== Asn-Met ==

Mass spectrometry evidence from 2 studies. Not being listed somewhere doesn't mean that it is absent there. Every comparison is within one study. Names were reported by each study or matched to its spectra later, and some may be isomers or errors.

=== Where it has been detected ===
jejunum lumen (Homo sapiens) | 1 study
intestinal lumen (Homo sapiens) | 1 study
stool (Homo sapiens) | 1 study